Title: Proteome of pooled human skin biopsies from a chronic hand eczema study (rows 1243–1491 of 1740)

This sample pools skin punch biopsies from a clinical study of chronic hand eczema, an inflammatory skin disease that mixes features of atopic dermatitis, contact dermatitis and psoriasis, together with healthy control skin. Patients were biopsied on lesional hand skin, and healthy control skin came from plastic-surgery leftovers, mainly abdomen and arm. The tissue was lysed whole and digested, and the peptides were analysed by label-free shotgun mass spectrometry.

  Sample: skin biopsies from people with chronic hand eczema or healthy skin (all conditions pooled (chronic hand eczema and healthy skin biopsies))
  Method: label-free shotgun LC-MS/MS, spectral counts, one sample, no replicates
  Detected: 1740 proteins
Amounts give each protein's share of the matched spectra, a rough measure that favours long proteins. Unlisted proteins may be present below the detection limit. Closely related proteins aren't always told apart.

FAH: 180 ppm; BSG: 180 ppm; GPC1: 180 ppm; MCM7: 180 ppm; GNA11: 180 ppm; MARCKS: 180 ppm; RRM1: 180 ppm; DGKA: 180 ppm; RCC1: 180 ppm; RUFY1: 180 ppm; ITPR3: 180 ppm; NAP1L4: 180 ppm.
DNAJC8: 180 ppm; PROS1: 180 ppm; LTF: 180 ppm; C1R: 180 ppm; EGFR: 180 ppm; ADH1B: 180 ppm; DDAH2: 180 ppm; SGPL1: 180 ppm; AHSA1: 180 ppm; FKBP9: 180 ppm; ERLIN2: 180 ppm; VPS4B: 180 ppm.
MTCH2: 180 ppm; IDH3B: 180 ppm; AKR7A2: 180 ppm; BCAT2: 180 ppm; IMPA2: 180 ppm; VWA5A: 180 ppm; SHTN1: 180 ppm; RAB21: 180 ppm; CORO1B: 180 ppm; SNX1: 180 ppm; ANK3: 180 ppm; NIBAN1: 180 ppm.
THOP1: 180 ppm; MYO5A: 180 ppm; LNPEP: 180 ppm; TUFT1: 180 ppm; ECHDC1: 180 ppm; CYRIB: 180 ppm; TMOD3: 180 ppm; TECR: 180 ppm; ERAP1: 180 ppm; SUCLA2: 180 ppm; SAE1: 180 ppm; GRHPR: 180 ppm.
SLC25A10: 180 ppm; TJP2: 180 ppm; NUDT5: 180 ppm; MEMO1: 180 ppm; THRAP3: 180 ppm; APPL1: 140 ppm; SEPTIN5: 140 ppm; HEATR1: 140 ppm; ACAD9: 140 ppm; CACYBP: 140 ppm; ATP13A1: 140 ppm; ABCF3: 140 ppm.
ADPRS: 140 ppm; TSNAX: 140 ppm; RELCH: 140 ppm; NXF1: 140 ppm; AK3: 140 ppm; STOML2: 140 ppm; WDR77: 140 ppm; AGO2: 140 ppm; COPS4: 140 ppm; MRI1: 140 ppm; PBDC1: 140 ppm; GSDMC: 140 ppm.
GTPBP4: 140 ppm; CPVL: 140 ppm; WNK1: 140 ppm; TNPO3: 140 ppm; UCHL5: 140 ppm; DHRS7: 140 ppm; SH3GLB1: 140 ppm; ITM2B: 140 ppm; RAB22A: 140 ppm; ANKFY1: 140 ppm; LYPD5: 140 ppm; SLC25A6: 140 ppm.
MLF2: 140 ppm; ANKRD22: 140 ppm; ALYREF: 140 ppm; NPLOC4: 140 ppm; TMEM40: 140 ppm; SEH1L: 140 ppm; DDRGK1: 140 ppm; VAPA: 140 ppm; LIMA1: 140 ppm; ENOPH1: 140 ppm; RPL36: 140 ppm; IGLC2: 140 ppm.
FAM25A: 140 ppm; S100B: 140 ppm; PTMA: 140 ppm; SLURP2: 140 ppm; RPS20: 140 ppm; FKBP3: 140 ppm; HM13: 140 ppm; DAZAP1: 140 ppm; HAGH: 140 ppm; SF3B4: 140 ppm; GNAI3: 140 ppm; SPCS2: 140 ppm.
RBBP7: 140 ppm; CALM1: 140 ppm; AHCYL1: 140 ppm; ILVBL: 140 ppm; SCD: 140 ppm; CYB5B: 140 ppm; XPOT: 140 ppm; PDCD6: 140 ppm; APOM: 140 ppm; S100A6: 140 ppm; H1-0: 140 ppm; SOD3: 140 ppm.
COX5A: 140 ppm; COPS2: 140 ppm; RPS26: 140 ppm; RPS28: 140 ppm; RPL8: 140 ppm; CYCS: 140 ppm; REEP5: 140 ppm; IPO9: 140 ppm; SQOR: 140 ppm; OSTF1: 140 ppm; ANP32A: 140 ppm; RSL1D1: 140 ppm.
TOMM70: 140 ppm; LETM1: 140 ppm; TRIM16: 140 ppm; BPNT1: 140 ppm; CYB5A: 140 ppm; RBP4: 140 ppm; PDHA1: 140 ppm; SNRNP70: 140 ppm; SNRPA: 140 ppm; JMJD7: 140 ppm; RO60: 140 ppm; LAMC1: 140 ppm.
NID1: 140 ppm; ACP3: 140 ppm; EIF2AK2: 140 ppm; ABCD3: 140 ppm; TPP2: 140 ppm; CASP1: 140 ppm; ERP29: 140 ppm; DDT: 140 ppm; DEK: 140 ppm; ARL3: 140 ppm; KRT34: 140 ppm; PSMD10: 140 ppm.
LYPLA1: 140 ppm; EHD4: 140 ppm; RAD50: 140 ppm; CLIC4: 140 ppm; RDH11: 140 ppm; KLC3: 140 ppm; MAPRE2: 140 ppm; CTBP1: 140 ppm; PPP4C: 140 ppm; HRAS: 140 ppm; PTBP3: 140 ppm; COPG2: 140 ppm.
RAB5B: 140 ppm; EXOC3: 140 ppm; RPS4Y1: 140 ppm; KRT15: 140 ppm; STXBP3: 140 ppm; COPE: 140 ppm; EIF1AY: 140 ppm; NHERF1: 140 ppm; PFAS: 140 ppm; MAPK13: 140 ppm; YKT6: 140 ppm; NUDT21: 140 ppm.
LONP1: 140 ppm; PPIH: 140 ppm; ACAA2: 140 ppm; CRK: 140 ppm; SMC1A: 140 ppm; SART3: 140 ppm; EXOSC7: 140 ppm; PAFAH1B3: 140 ppm; NOMO1: 140 ppm; ELOC: 140 ppm; RSU1: 140 ppm; PPP2R5E: 140 ppm.
SMU1: 140 ppm; UBLCP1: 140 ppm; PPP1R13L: 140 ppm; SCARB2: 140 ppm; PPP4R1: 140 ppm; UBA3: 140 ppm; SMARCC2: 140 ppm; CMAS: 140 ppm; CLASP1: 140 ppm; DDX46: 140 ppm; CYP4F22: 140 ppm; NT5DC1: 140 ppm.
TOR1AIP1: 140 ppm; OCIAD2: 140 ppm; UBAP2L: 140 ppm; PDS5A: 140 ppm; LAMB3: 140 ppm; STIM1: 140 ppm; CRKL: 140 ppm; RPL27A: 140 ppm; INPP1: 140 ppm; NT5C2: 140 ppm; CPT1A: 140 ppm; TPMT: 140 ppm.
HCFC1: 140 ppm; LAMB2: 140 ppm; UBE2D3: 140 ppm; UBE2M: 140 ppm; PSME3: 140 ppm; RPS25: 140 ppm; TRA2B: 140 ppm; TKFC: 140 ppm; HDAC1: 140 ppm; MAB21L4: 140 ppm; GOLGA2: 140 ppm; CRYZ: 140 ppm.
C1QBP: 140 ppm; SET: 140 ppm; U2AF1: 140 ppm; MPP1: 140 ppm; ITPA: 110 ppm; CDK5RAP3: 110 ppm; APMAP: 110 ppm; ARHGEF10L: 110 ppm; TMT1A: 110 ppm; PGAM5: 110 ppm; ABHD14B: 110 ppm; TRIM47: 110 ppm.
SFXN3: 110 ppm; ACBD3: 110 ppm; PRRC1: 110 ppm; MMS19: 110 ppm; TP63: 110 ppm; CDC5L: 110 ppm; DNAJC7: 110 ppm; NAPG: 110 ppm; UBE2O: 110 ppm.